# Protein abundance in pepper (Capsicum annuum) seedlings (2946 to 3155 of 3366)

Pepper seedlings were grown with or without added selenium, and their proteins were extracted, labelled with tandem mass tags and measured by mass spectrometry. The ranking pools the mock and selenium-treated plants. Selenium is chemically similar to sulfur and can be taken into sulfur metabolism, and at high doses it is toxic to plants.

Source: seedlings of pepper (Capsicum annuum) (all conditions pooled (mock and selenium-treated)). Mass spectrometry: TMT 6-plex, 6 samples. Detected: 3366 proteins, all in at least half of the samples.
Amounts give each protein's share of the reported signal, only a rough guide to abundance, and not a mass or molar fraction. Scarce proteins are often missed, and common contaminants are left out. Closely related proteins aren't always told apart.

rank,gene name,accession,protein name,amount (ppm)
2946,T459_30138,A0A1U8EU58,Iron-sulfur cluster biosynthesis family protein,39
2947,T459_26910,A0A2G2YCE3,"Protein root UVB sensitive 2, chloroplastic",39
2948,T459_13690,A0A1U8GUT5,Mitochondrial acidic protein MAM33,39
2949,T459_24064,A0A2G2YU67,Reticulon-like protein,39
2950,T459_02968,A0A2G3ALG5,Uncharacterized protein,39
2951,T459_28644,A0A2G2YHF2,XS domain-containing protein,39
2952,T459_00320,A0A2G3AE24,Glutathione S-transferase T1,39
2953,T459_08976,A0A1U8G2M6,C2 domain-containing protein,39
2954,T459_16155,A0A2G2Z7W6,Pumilio-like protein 1,39
2955,T459_06843,A0A2G3AC10,Isocitrate dehydrogenase,39
2956,T459_01525,A0A2G3AHJ6,Lipoxygenase domain-containing protein,38
2957,T459_04953,A0A1U8FKE1,UDP-N-acetylglucosamine diphosphorylase 1,38
2958,T459_20026,A0A2G2Z3H8,G-type lectin S-receptor-like serine/threonine-protein kinase,38
2959,T459_12957,A0A2G2ZRD8,Serine carboxypeptidase-like 17,38
2960,T459_07016,A0A1U8FY55,CSC1-like protein,38
2961,T459_10174,A0A2G3A1H8,Pantothenate kinase 2,38
2962,T459_15416,A0A1U8GTR2,soluble epoxide hydrolase,38
2963,T459_34161,A0A2G2XWW5,Nitrilase-like protein 1,38
2964,T459_31775,A0A1U8DXD5,Extra-large guanine nucleotide-binding protein 2,38
2965,T459_07471,A0A1U8GDI7,DUF7794 domain-containing protein,38
2966,T459_32146,A0A1U8E802,Rac-like GTP-binding protein RAC1,37
2967,T459_17315,A0A2G2ZB89,Desiccation-related protein PCC13-62-like,37
2968,T459_09953,A0A2G3A0T9,Proteinase inhibitor type-2,37
2969,T459_17663,A0A1U8F981,SNAP25-like proteinous protein SNAP33,37
2970,T459_15630,A0A2G2Z6E6,Diacylglycerol kinase,37
2971,T459_32601,A0A2G2Y1W2,Conserved oligomeric Golgi complex subunit 2,37
2972,T459_29340,A0A2G2Y591,Impact N-terminal domain-containing protein,36
2973,T459_05516,A0A1U8FKF0,Epidermis-specific secreted glycoprotein EP1-like,36
2974,T459_11055,A0A1U8FU03,IAA-amino acid hydrolase ILR1-like 1,36
2975,T459_33650,A0A2G2XYK8,Trafficking protein particle complex subunit,36
2976,T459_22261,A0A2G2YZ26,Deoxyuridine 5-triphosphate nucleotidohydrolase,36
2977,T459_05595,A0A1U8FTT8,"Alpha-1,4 glucan phosphorylase",36
2978,T459_10660,A0A2G3A2U1,Rubredoxin-like domain-containing protein,36
2979,T459_29859,A0A1U8F6N5,"Guanylate kinase 3, chloroplastic",36
2980,T459_29059,A0A2G2Y4I1,Inositol-1-monophosphatase,36
2981,T459_06422,A0A2G3AAM6,Protease Do-like 7,36
2982,T459_06138,A0A1U8FME9,Prolyl 4-hydroxylase 5,36
2983,T459_05660,A0A2G3A8J0,Serine/threonine-protein kinase HT1,36
2984,T459_01319,A0A1U8GWF3,Fasciclin-like arabinogalactan protein 8,36
2985,T459_07783,A0A1U8G4A9,Non-specific serine/threonine protein kinase,36
2986,T459_03328,A0A2G3AMI2,Tubulin-folding cofactor D,36
2987,T459_06091,A0A2G3A9T7,Uncharacterized protein,35
2988,T459_34902,A0A2G2XUS9,Ferredoxin,35
2989,T459_02374,A0A1U8E2K4,Protein EMSY-LIKE 3,35
2990,T459_16394,A0A2G2Z8K6,Alpha-galactosidase,35
2991,T459_02943,A0A1U8E4C0,Zinc finger CCCH domain-containing protein 58,35
2992,T459_10078,A0A2G3A166,Tubulin gamma chain,35
2993,T459_20668,A0A1U8HCV0,Trafficking protein particle complex II-specific subunit-like protein,35
2994,T459_22143,A0A1U8DTK0,Vacuolar protein sorting-associated protein 9A,35
2995,T459_29104,A0A2G2Y4P6,Uncharacterized protein,35
2996,T459_02005,A0A2G3AIX9,DEAD-box ATP-dependent RNA helicase 14,35
2997,T459_21037,A0A2G2Z6M1,"Ent-kaur-16-ene synthase, chloroplastic",35
2998,T459_03280,A0A1U8EBP2,Nucleoporin NSP1-like C-terminal domain-containing protein,35
2999,T459_00227,A0A2G3ADN2,1-aminocyclopropane-1-carboxylate synthase,35
3000,T459_03676,A0A2G3ANI5,Protein KAKU4,34
3001,T459_15664,A0A2G2Z6H8,"Fumarate hydratase, mitochondrial",34
3002,T459_22289,A0A2G2YZ20,"Glyceraldehyde-3-phosphate dehydrogenase, cytosolic",34
3003,T459_25256,A0A1U8GA98,Calcium-dependent protein kinase 5,34
3004,T459_33463,A0A1U8FJ68,Cysteine-rich transmembrane domain-containing protein,34
3005,T459_07375,A0A2G2ZTH2,Rab-GAP TBC domain-containing protein,34
3006,T459_05552,A0A2G3A851,Pistil-specific extensin-like protein,34
3007,T459_10346,A0A1U8EDB4,Isoaspartyl peptidase/L-asparaginase,33
3008,T459_16319,A0A1U8H4U7,Lipoyl-binding domain-containing protein,33
3009,T459_18731,A0A2G2YZQ1,Diacylglycerol kinase,33
3010,T459_06706,A0A1U8FPF8,Methionine aminopeptidase,33
3011,T459_09467,A0A1U8FY22,Manganese-dependent ADP-ribose/CDP-alcohol diphosphatase,33
3012,T459_33495,A0A2G2XYS8,Peptidase C1A papain C-terminal domain-containing protein,33
3013,T459_32413,B1PDK3,Ferredoxin,33
3014,T459_19015,A0A2G2Z0I8,Triphosphate tunel metalloenzyme 3,33
3015,T459_14729,A0A2G2ZIF6,Histone deacetylase complex subunit SAP18,33
3016,T459_31652,A0A1U8GP09,Glucose-induced degradation protein 8-like protein,33
3017,T459_26834,A0A2G2YC63,Serine aminopeptidase S33 domain-containing protein,33
3018,T459_04654,A0A2G3A5R2,WIT1/2 N-terminal helical bundle domain-containing protein,33
3019,T459_33050,A0A1U8DX14,PI-PLC X domain-containing protein,32
3020,T459_11952,A0A2G2ZND9,SAC domain-containing protein,32
3021,T459_10326,A0A1U8FX78,Plant cysteine oxidase 3,32
3022,T459_23455,A0A2G2YSE5,"Chlorophyll synthase, chloroplastic",32
3023,T459_06617,A0A1U8FNY5,50S ribosomal protein L7/L12,32
3024,T459_23000,A0A2G2YRB5,"ATP-dependent zinc metalloprotease FTSH 3, mitochondrial",32
3025,T459_18928,A0A1U8H8S9,Plasma membrane ATPase,32
3026,T459_20171,A0A2G2Z3U6,DUF1421 domain-containing protein,31
3027,T459_30729,A0A2G2Y9A6,GBF-interacting protein 1 N-terminal domain-containing protein,31
3028,T459_02777,A0A2G3AKX4,Uncharacterized protein,31
3029,T459_20760,A0A1U8FC14,Uncharacterized protein,31
3030,T459_26704,A0A2G2YBU1,Phytanoyl-CoA dioxygenase,31
3031,T459_33706,A0A2G2XYH2,Bifunctional epoxide hydrolase 2-like,31
3032,T459_30926,A0A1U8EUZ4,Exocyst complex component SEC3A,31
3033,T459_13474,A0A1U8GAD8,Putative serine/threonine-protein kinase,31
3034,T459_33416,A0A1U8FWU4,Heme-binding protein 2-like,31
3035,T459_06134,A0A2G3AA02,Phospholipase D delta,31
3036,T459_17859,A0A2G2ZCQ8,SUMO-activating enzyme subunit 1B-1,31
3037,T459_26845,A0A1U8EUC4,Protein FLX-like 3,31
3038,T459_22510,A0A2G2YPX9,Threonine dehydratase,31
3039,T459_17747,A0A2G2ZCU4,Uncharacterized protein,30
3040,T459_33995,A0A2G2XXI6,Metallo-beta-lactamase domain-containing protein,30
3041,T459_22819,A0A2G2YQQ0,Zinc finger CCCH domain-containing protein 11,30
3042,T459_27798,A0A2G2YFF6,Alpha-galactosidase,30
3043,T459_25401,A0A1U8EHD5,Calcium-binding protein CAST,30
3044,T459_23050,A0A2G2YRG5,Putative proteasome inhibitor,30
3045,T459_13036,A0A2G2ZRJ3,Sialate O-acetylesterase domain-containing protein,30
3046,T459_23266,A0A2G2YS75,"ATP-binding cassette sub-family B member 7, mitochondrial",30
3047,T459_17055,A0A2G2ZAG4,Flavin-containing monooxygenase,30
3048,T459_32903,A0A1U8GY18,"Acetate/butyrate--CoA ligase AAE7, peroxisomal",30
3049,T459_02484,A0A2G3AK49,Beta-glucosidase 12,30
3050,T459_09938,A0A2G3A0R2,Glutamate decarboxylase,30
3051,T459_10901,A0A2G3A3J0,ribonuclease Z,30
3052,T459_01372,A0A1U8GU61,ATPase ASNA1 -like protein,30
3053,T459_08854,A0A1U8G9T4,TOM1-like protein 2,30
3054,T459_20460,A0A1U8F8K0,Endoplasmic reticulum transmembrane protein,30
3055,T459_13532,A0A1U8GA31,"Chlorophyll a-b binding protein, chloroplastic",30
3056,T459_18486,A0A1U8H230,Flowering locus K-like proteiny domain,29
3057,T459_03955,A0A1U8FDB5,Beta-carotene isomerase D27-like C-terminal domain-containing protein,29
3058,T459_11950,A0A1U8GD48,Multifunctional methyltransferase subunit-like protein,29
3059,T459_22068,A0A2G2YYR8,"NAD(P)H-quinone oxidoreductase subunit 5, chloroplastic",29
3060,T459_34913,A0A1U8GHA4,Uncharacterized protein,29
3061,T459_17018,A0A2G2ZAD1,AP-2 complex subunit mu,29
3062,T459_32025,A0A1U8DW50,Tobamovirus multiplication protein 1,29
3063,T459_03253,A0A1U8ENQ4,Leucine carboxyl methyltransferase 1 homolog,29
3064,T459_30461,A0A2G2Y8E5,"Fructose-1,6-bisphosphatase, cytosolic",29
3065,T459_27137,A0A1U8EMK0,MICOS complex subunit mic25a-like,28
3066,T459_25495,A0A2G2YLB7,V-type proton ATPase subunit B 1,28
3067,T459_04361,A0A1U8FNL1,Metallo-beta-lactamase domain-containing protein,28
3068,T459_04329,A0A2G3A4P3,"Putative acyl-activating enzyme 5, peroxisomal",28
3069,T459_00331,A0A2G3ADX4,Elicitor-responsive protein 3,28
3070,T459_09784,A0A2G3A0D2,AAA+ ATPase domain-containing protein,28
3071,T459_22094,A0A2G2YYH4,Peptidyl-prolyl cis-trans isomerase,28
3072,T459_00081,A0A1U8GCA8,Mitochondrial pyruvate carrier,28
3073,T459_07032,A0A1U8G055,Putative ubiquitin conjugation factor E4,28
3074,T459_31799,A0A1U8E8T7,Dolichyl-diphosphooligosaccharide--protein glycosyltransferase 48 kDa subunit,28
3075,T459_28663,A0A1U8EKC4,Protein RRC1-like,28
3076,T459_10908,A0A1U8G200,Putative inactive nicotinamidase,28
3077,T459_06867,A0A2G3ABZ7,Peroxisome biogenesis protein 7,28
3078,T459_12319,A0A1U8GE37,Vacuolar protein sorting-associated protein 45-like protein,27
3079,T459_19701,A0A1U8HB79,AAA+ ATPase domain-containing protein,27
3080,T459_01820,A0A1U8HAU1,"Protein DGS1, mitochondrial",27
3081,T459_00795,A0A1U8GIP3,Beta-amylase,27
3082,T459_31135,A0A2G2YAE8,Tryptophan synthase beta chain 2,27
3083,T459_30297,A0A1U8F8K7,"Shikimate kinase 2, chloroplastic",27
3084,T459_11785,A0A1U8GN25,Casein kinase II subunit alpha-1,27
3085,T459_25420,A0A2G2YKP3,CCHC-type domain-containing protein,27
3086,T459_19873,A0A1U8FER0,Small ubiquitin-related modifier,27
3087,T459_33330,A0A2G2XZA0,Signal peptidase complex subunit 3,27
3088,T459_13268,A0A1U8GB37,Maf-like protein DDB_G0281937,27
3089,T459_12093,A0A1U8GEN2,C2 domain-containing protein,27
3090,T459_00803,A0A1U8GJ76,Phosphoacetylglucosamine mutase,27
3091,T459_30349,A0A1U8F3J0,Ubiquitin carboxyl-terminal hydrolase 46,27
3092,T459_21307,A0A1U8E2I0,Protein MULTIPLE CHLOROPLAST DIVISION SITE 1,27
3093,T459_05796,A0A1U8FWB0,"Putative PAP-specific phosphatase, mitochondrial",27
3094,T459_14749,A0A2G2ZIH6,40S ribosomal protein S3-1,27
3095,T459_32937,A0A2G2Y0F9,Putative serine/threonine-protein kinase,27
3096,T459_20840,A0A2G2Z5M4,EH domain-containing protein 1,26
3097,T459_15891,A0A1U8GY41,Cytochrome b5,26
3098,T459_31793,A0A1U8E7C4,Phospholipase A-2-activating protein,26
3099,T459_13934,A0A2G2ZFX8,Putative low-specificity L-threonine aldolase 1,26
3100,T459_13888,A0A1U8GTX8,EF-hand domain-containing protein,26
3101,T459_06288,A0A1U8F928,"Geranylgeranyl pyrophosphate synthase, chloroplastic",26
3102,T459_25306,A0A2G2YKC5,"Fructose-1,6-bisphosphatase, chloroplastic",26
3103,T459_16451,A0A2G2Z8W0,Clp R domain-containing protein,26
3104,T459_23984,A0A1U8EDK9,WLM domain-containing protein,26
3105,T459_21494,A0A1U8DS26,Elongation factor 2,25
3106,T459_32513,A0A2G2Y2B2,Methionine S-methyltransferase,25
3107,T459_29364,A0A2G2Y5G6,Serine/threonine-protein kinase SAPK2,25
3108,T459_03534,A0A2G3AN45,"3-oxo-Delta(4,5)-steroid 5-beta-reductase",25
3109,T459_20236,A0A1U8HBV4,Fasciclin-like arabinogalactan protein 9,25
3110,T459_07931,A0A1U8G5Y4,Ureidoglycolate hydrolase,25
3111,T459_22144,A0A1U8DTK8,Beta-glucosidase BoGH3B-like,25
3112,T459_02448,A0A1U8DYD9,Putative L-cysteine desulfhydrase 2,25
3113,T459_26177,A0A1U8EC97,SnoaL-like domain-containing protein,25
3114,T459_12563,A0A1U8GKX5,Exocyst complex component SEC6,25
3115,T459_17631,A0A1U8F9A2,D-aminoacyl-tRNA deacylase,25
3116,T459_19824,A0A1U8HAT4,Cytochrome b561 and DOMON domain-containing protein,25
3117,T459_10802,A0A2G3A397,Anamorsin-like protein,25
3118,T459_11981,A0A1U8GFK0,Transmembrane protein 33 homolog,25
3119,T459_28729,A0A2G2YHK9,Vacuolar protein sorting-associated protein 41 homolog,24
3120,T459_02320,A0A1U8H5T7,Somatic embryogenesis receptor kinase 5,24
3121,T459_13496,A0A2G2ZSW0,Uncharacterized protein,24
3122,T459_00373,A0A1U8GFV5,(S)-N-methylcoclaurine 3'-hydroxylase isozyme 2,24
3123,T459_30959,A0A2G2Y9Y0,"Outer envelope pore protein 24, chloroplastic",24
3124,T459_07413,A0A2G2ZTK3,Beta-galactosidase 9,24
3125,T459_26097,A0A2G2YMK7,Aquaporin TIP1-1,24
3126,T459_26268,A0A1U8E8P0,Late embryogenesis abundant protein LEA-2 subgroup domain-containing protein,24
3127,T459_02579,A0A1U8DX52,Structural constituent of ribosome,24
3128,T459_34586,A0A2G2XVL1,"Iron-sulfur assembly protein IscA-like 2, mitochondrial",24
3129,T459_12792,A0A1U8GCJ3,AP-4 complex subunit mu,24
3130,T459_09143,A0A1U8G087,Luc7-like protein 3,24
3131,T459_15088,A0A2G2ZJB1,Clathrin heavy chain 1,24
3132,T459_07553,A0A1U8G4W7,Pectate lyase,24
3133,T459_12764,A0A2G2ZQT3,Protein AUXIN SIGNALING F-BOX 2,23
3134,T459_02472,A0A2G3AK64,Peptidase S9 prolyl oligopeptidase catalytic domain-containing protein,23
3135,T459_26816,A0A1U8ELY3,Chaperone protein dnaJ 16,23
3136,T459_03015,A0A2G3ALV6,Callose synthase 3,23
3137,T459_26232,A0A2G2YN06,Calcium homeostasis endoplasmic reticulum protein,23
3138,T459_01676,A0A1U8H732,DEAD-box ATP-dependent RNA helicase 37,23
3139,T459_25910,A0A1U8FAZ4,"Heme-binding-like protein At3g10130, chloroplastic",23
3140,T459_06073,A0A2G3A9S6,Trafficking protein particle complex subunit 11,23
3141,T459_06005,A0A2G3A9G0,DNA topoisomerase,23
3142,T459_33195,A0A2G2XZN6,Zinc finger protein JACKDAW,23
3143,T459_31462,A0A1U8ES57,Tubulin alpha chain,22
3144,T459_08156,A0A2G2ZVN5,Rhamnogalacturonase A/B/Epimerase-like pectate lyase domain-containing protein,22
3145,T459_33682,A0A2G2XYA8,protein-serine/threonine phosphatase,22
3146,T459_22051,A0A2G2YYF9,NAD(P)H:quinone oxidoreductase,22
3147,T459_02518,A0A2G3AK66,32 kDa thylakoid membrane protein,22
3148,FEN1,A0A2G2XYH5,Flap endonuclease 1,22
3149,T459_33985,A0A2G2XXH6,WD-40 repeat-containing protein MSI4,22
3150,T459_08153,A0A1U8G360,Ribosomal protein L19,22
3151,T459_20716,A0A1U8HJE1,Chitin-inducible gibberellin-responsive protein 1,22
3152,T459_10981,A0A1U8G334,D-3-phosphoglycerate dehydrogenase,22
3153,T459_12860,A0A1U8GCD0,Ubiquitin-fold modifier-conjugating enzyme 1,22
3154,T459_33449,A0A1U8F7V0,HD domain-containing protein 2,22
3155,T459_32394,A0A2G2Y1U7,"Transferase At1g60990, chloroplastic",22